**Felis catus USP14 – Ubiquitin carboxyl-terminal hydrolase**

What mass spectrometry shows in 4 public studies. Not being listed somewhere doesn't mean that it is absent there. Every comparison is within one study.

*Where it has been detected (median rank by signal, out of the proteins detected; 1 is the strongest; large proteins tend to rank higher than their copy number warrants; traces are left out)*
  skeletal muscle  #580 of 2100 (1 study)
  brain  #480 of 1300 (1 study)
  renal cortex  #840 of 2600 (1 study)
  renal medulla  #950 of 2400 (1 study)
  connective tissue  #1300 of 1800 (1 study)
  oocytes  #1800 of 3200 (1 study)